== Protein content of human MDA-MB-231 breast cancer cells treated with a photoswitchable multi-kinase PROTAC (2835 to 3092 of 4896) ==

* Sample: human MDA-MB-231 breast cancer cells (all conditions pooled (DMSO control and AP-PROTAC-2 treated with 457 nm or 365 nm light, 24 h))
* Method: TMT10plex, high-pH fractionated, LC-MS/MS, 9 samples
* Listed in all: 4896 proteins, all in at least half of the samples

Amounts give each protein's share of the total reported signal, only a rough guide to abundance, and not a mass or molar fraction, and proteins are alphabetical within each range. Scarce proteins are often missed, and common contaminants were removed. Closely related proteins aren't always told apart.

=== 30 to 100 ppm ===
* ACAP2
* ACOT8
* ACTR8
* ADD3
* ADIRF
* ADNP
* AKAP13
* AKAP8
* AKR1C1/AKR1C3/AKR1C4/…
* ALG1
* ALKBH1
* AMPH
* ANKH
* ANTXR1
* ARIH1
* ATAD1
* ATP5MJ
* ATP6V1H
* ATRX
* B2M
* BACC1
* BCL10
* BID
* BTN2A1/BTN2A2
* BUD31
* C11orf68
* C2orf49
* CA13
* CBL
* CCDC43
* CCDC50
* CCDC88A
* CCDC93
* CCZ1/CCZ1B
* CD58
* CD82
* CDCA3
* CDK2
* CEPT1/CHPT1
* CGGBP1
* CHAF1B
* CHLSN
* CHML
* CLCN3
* CLCN7
* CLNS1A
* CLSPN
* CNOT3
* CNPY2
* COA7
* COASY
* COMMD7
* COPS7A
* COX7C
* CSNK1E/CSNK1D
* CSRP2
* CTH
* CUL4A
* CWC15
* DAXX
* DCBLD2
* DCTN6
* DDA1
* DDX55
* DFFA
* DHPS
* DHRS7
* DNAJC6
* DPH5
* DTNBP1
* EGLN1
* ELOC
* ELP2
* EML3
* ERCC6L
* ERG28
* EVI2B
* EXOSC7
* FADS2
* FAH
* FAHD2A/FAHD2B
* FAM111B
* FARP1
* FIS1
* FMR1
* FN3KRP
* FNTA
* FNTB
* FOSL1
* GAMT
* GATAD2B
* GGA3
* GOLGA7
* GPALPP1
* GTF2B
* GTPBP10
* HGH1
* HLA-DRA
* HNRNPH2
* HSD17B7
* HSPA13
* IRAK4
* ITSN1
* ITSN2
* JPT1
* KDELR1/KDELR2
* KHDC4
* KIAA1143
* LAPTM5
* LAS1L
* LPP
* LRRC57
* LRRC8A
* LSM12
* M6PR
* MACO1
* MAP1LC3B/MAP1LC3B2/MAP1LC3A
* MARK2
* MARK3
* MBNL1
* MEAK7
* MED17
* MFN2
* MGLL
* MID1
* MRPL16
* MRPL2
* MRPL22
* MRPL30
* MRPL40
* MRPL50
* MRPS28
* MRPS34
* MSTO1
* MTPAP
* MTR
* MYD88
* MYO1D
* NAA35
* NADK2
* NBAS
* NCDN
* NDUFA5
* NKRF
* NLE1
* NOP53
* NOPCHAP1
* NRAS
* NRG1
* NSRP1
* NUBP1
* NUDT5
* NUP210
* NUP43
* OCIAD2
* OGFOD1
* OTULIN
* OXA1L
* PBXIP1
* PCIF1
* PDCD2L
* PEG10
* PELO
* PGAM5
* PHF3
* PHLDA1
* PIK3R1
* PLAU
* PLCB3
* PLEKHF2
* POLDIP3
* POLE3
* POLR1C
* POLR2C
* POLR2G
* PPP1R12C
* PPP4C
* PPWD1
* PRKAB1
* PRKCD
* PSME4
* PSPH
* PUDP
* PVR
* RABGEF1
* RAD54B
* RALB
* RASAL2
* RAVER1
* RCOR1
* RHOA
* RNF214
* RPF2
* RPIA
* RWDD4
* SAFB2
* SCAMP2
* SCLY
* SDF2
* SEC24B
* SEC61G
* SERPINB9
* SERPINE1
* SIRT1
* SIRT2
* SLC25A32
* SLC25A4
* SLC35A4
* SLC7A5
* SNX4
* SNX5
* SPCS3
* SRGAP2/SRGAP2B/SRGAP2C
* ST14
* STK26
* STK38
* STRIP1
* STRN4
* STX3
* SUPV3L1
* SYNE1
* TACO1
* TAF10
* TAPBP
* TBL2
* TGFBRAP1
* THEM6
* TIMM13
* TM9SF1
* TMEM131
* TMEM65
* TMEM87A
* TNFRSF21
* TNRC6B
* TOM1L2
* TPRG1L
* TPRKB
* TRAPPC4
* TRIM21
* TRIM26
* TRMT6
* TSC22D1/TSC22D2
* TSFM
* UBE2J1
* UBE2V2
* UQCC1
* USF2
* VCPIP1
* VPS37B
* WASHC3
* WASL
* WDR5
* XYLB
* YIPF3
* YRDC
* YTHDF3
* ZFYVE16
* ZW10